Tousled-like kinase 1 (Tlk1), Rattus norvegicus

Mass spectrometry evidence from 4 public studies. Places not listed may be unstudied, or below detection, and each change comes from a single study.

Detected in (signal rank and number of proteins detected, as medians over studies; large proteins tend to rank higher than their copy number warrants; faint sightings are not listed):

- heart primordium | #4100 of 7200 (1 study)
- neurointermediate lobe of pituitary | #4300 of 6800 (1 study)
- primitive heart tube | #4600 of 7100 (1 study)

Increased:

- 3 days of differentiation vs undifferentiated myoblasts [membrane-enriched fraction of rat L6 myoblast cell line differentiated into myotubes]: 1.4× (n=3)
- 7-day myotubes vs undifferentiated myoblasts [membrane-enriched fraction of rat L6 myoblast cell line differentiated into myotubes]: 1.4× (n=3)

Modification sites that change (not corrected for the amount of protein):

- S77 phosphorylation (A0A0G2K920): hyperosmotic stress vs untreated [differentiated rat L6 myotubes]: 2.6× higher (n=3)
- S82 phosphorylation (A0A0G2K920): DNP vs untreated [differentiated rat L6 myotubes]: 3× higher (n=4)